Cationic metabolites in Porphyromonas gingivalis ATCC 33277 cells grown in tryptic soy broth

Porphyromonas gingivalis is an anaerobic, asaccharolytic oral bacterium and a major agent of periodontal disease; it gets its energy by fermenting amino acids from peptides. These cells were grown anaerobically for a day in tryptic soy broth containing the DMSO vehicle but no curcumin, and serve as the untreated reference for a study of how curcumin inhibits this species. Washed cell pellets were extracted with methanol and chloroform. Cationic metabolites, mainly amino acids, amines and nucleosides, were measured by capillary electrophoresis mass spectrometry.

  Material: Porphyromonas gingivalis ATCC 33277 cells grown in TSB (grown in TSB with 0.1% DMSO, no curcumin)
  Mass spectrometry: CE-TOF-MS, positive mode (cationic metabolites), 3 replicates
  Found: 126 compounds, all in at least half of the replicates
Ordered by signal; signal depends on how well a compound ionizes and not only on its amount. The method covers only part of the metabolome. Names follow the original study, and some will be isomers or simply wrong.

| rank | name | detected in |
| --- | --- | --- |
| 1 | Proline | 3/3 |
| 2 | Ornithine | 3/3 |
| 3 | Citrulline | 3/3 |
| 4 | Valine | 3/3 |
| 5 | Leucine | 3/3 |
| 6 | Alanine | 3/3 |
| 7 | Serine | 3/3 |
| 8 | Lysine | 3/3 |
| 9 | Glutamic acid | 3/3 |
| 10 | Nicotinamide | 3/3 |
| 11 | Choline | 3/3 |
| 12 | Inosine | 3/3 |
| 13 | Isoleucine | 3/3 |
| 14 | Threonine | 3/3 |
| 15 | Hypoxanthine | 3/3 |
| 16 | Phenylalanine | 3/3 |
| 17 | S-Adenosylmethionine | 3/3 |
| 18 | Uracil | 3/3 |
| 19 | Arginine | 3/3 |
| 20 | Methionine | 3/3 |
| 21 | Pyridoxine 5'-phosphate | 3/3 |
| 22 | Tyramine | 3/3 |
| 23 | Thymidine | 3/3 |
| 24 | Tyrosine | 3/3 |
| 25 | Thiamine | 3/3 |
| 26 | Uridine | 3/3 |
| 27 | Adenine | 3/3 |
| 28 | Xanthine | 3/3 |
| 29 | Glutamine | 3/3 |
| 30 | Asparagine | 3/3 |
| 31 | Methionine sulfoxide | 3/3 |
| 32 | 5'-Methylthioadenosine | 3/3 |
| 33 | N2-Acetyllysine | 3/3 |
| 34 | Adenosine | 3/3 |
| 35 | Aspartic acid | 3/3 |
| 36 | Betaine | 3/3 |
| 37 | N-Acetylhexosamine | 3/3 |
| 38 | Tryptophan | 3/3 |
| 39 | Nicotinic acid | 3/3 |
| 40 | Guanosine | 3/3 |
| 41 | Aminoisobutyric acid or 2-Aminobutyric acid | 3/3 |
| 42 | Riboflavin | 3/3 |
| 43 | Ile-Pro-Pro | 3/3 |
| 44 | Glycerophosphocholine | 3/3 |
| 45 | gamma-Glutamyllysine | 3/3 |
| 46 | Homoserine | 3/3 |
| 47 | 3-Amino-2-piperidone | 3/3 |
| 48 | Histidine | 3/3 |
| 49 | NMN | 3/3 |
| 50 | Mevalolactone | 2/3 |
| 51 | 2,6-Diaminopimelic acid | 3/3 |
| 52 | gamma-Glutamylglutamic acid | 3/3 |
| 53 | Phenol | 3/3 |
| 54 | Pyridoxamine 5'-phosphate | 3/3 |
| 55 | Cytidine | 3/3 |
| 56 | N6-Acetyllysine | 3/3 |
| 57 | Homoarginine | 3/3 |
| 58 | N-Acetylornithine | 3/3 |
| 59 | Ser-Glu | 3/3 |
| 60 | 1-Amino-2-propanol | 3/3 |
| 61 | N-Acetylputrescine | 3/3 |
| 62 | N6-Carboxymethyllysine | 3/3 |
| 63 | Guanine | 3/3 |
| 64 | Homoserine lactone | 3/3 |
| 65 | dTMP | 3/3 |
| 66 | Glu-Glu | 3/3 |
| 67 | N6,N6,N6-Trimethyllysine | 3/3 |
| 68 | Pyridoxal | 3/3 |
| 69 | Pterin | 3/3 |
| 70 | beta-Alanyl-lysine | 3/3 |
| 71 | Spermidine | 3/3 |
| 72 | Val-Pro-Pro | 3/3 |
| 73 | Thr-Asp | 3/3 |
| 74 | Urocanic acid | 3/3 |
| 75 | 4-Oxoproline | 3/3 |
| 76 | Glucosamine | 3/3 |
| 77 | 5-Hydroxylysine | 3/3 |
| 78 | Fructosyl-valine | 3/3 |
| 79 | Pyridoxine | 3/3 |
| 80 | gamma-Glutamylornithine | 3/3 |
| 81 | Deoxyadenosine | 3/3 |
| 82 | Gly-Gly | 3/3 |
| 83 | 4-Guanidinobutyric acid | 3/3 |
| 84 | gamma-Glutamylthreonine | 3/3 |
| 85 | gamma-Glutamylleucine or gamma-Glutamylisoleucine | 3/3 |
| 86 | Dimethylethanolamine | 3/3 |
| 87 | Tyr-Glu | 3/3 |
| 88 | Gly-Asp | 3/3 |
| 89 | beta-Alanine | 2/3 |
| 90 | Dimethylarginine | 3/3 |
| 91 | gamma-Glutamylphenylalanine | 3/3 |
| 92 | Trimethylamine N-oxide | 3/3 |
| 93 | N5-Ethylglutamine | 3/3 |
| 94 | gamma-Glutamylserine | 3/3 |
| 95 | Deoxyinosine | 2/3 |
| 96 | N6-Methyllysine | 3/3 |
| 97 | O-Acetylhomoserine or 2-Aminoadipic acid | 2/3 |
| 98 | gamma-Glutamylcitrulline | 3/3 |
| 99 | Cytosine | 3/3 |
| 100 | gamma-Glutamyltyrosine | 3/3 |
| 101 | 2-Methylthiazolidine-4-carboxylic acid | 3/3 |
| 102 | Kynurenine | 3/3 |
| 103 | Pipecolic acid | 2/3 |
| 104 | Agmatine | 3/3 |
| 105 | Cystathionine | 3/3 |
| 106 | gamma-Glutamylaspartic acid | 3/3 |
| 107 | N1-Acetylspermidine | 3/3 |
| 108 | gamma-Glutamylasparagine | 3/3 |
| 109 | N-Formylkynurenine | 3/3 |
| 110 | S-Adenosylhomocysteine | 3/3 |
| 111 | Trigonelline | 2/3 |
| 112 | Deoxyguanosine | 3/3 |
| 113 | Cadaverine | 3/3 |
| 114 | gamma-Glutamylglutamine | 3/3 |
| 115 | gamma-Glutamylglycine | 2/3 |
| 116 | Phosphocholine | 2/3 |
| 117 | Methyl tyrosinate | 3/3 |
| 118 | Xanthopterin | 3/3 |
| 119 | SDMA | 3/3 |
| 120 | N-Methylarginine | 2/3 |
| 121 | N6-Methyl-2'-deoxyadenosine | 3/3 |
| 122 | 4-Hydroxyquinoline | 3/3 |
| 123 | Thiazolidine-4-carboxylic acid | 2/3 |
| 124 | N1,N12-Diacetylspermine | 3/3 |
| 125 | 1-Methylguanosine | 2/3 |
| 126 | 4-Methyl-5-thiazoleethanol | 2/3 |

Proline, ornithine and citrulline rank near the top, alongside the branched-chain amino acids valine and leucine. This fits a peptide-fermenting organism that breaks down arginine, since citrulline and ornithine are products of that pathway. Only positively charged metabolites were captured, so organic acids and phosphorylated sugars are outside this measurement, and some compounds may be carried over from the rich medium.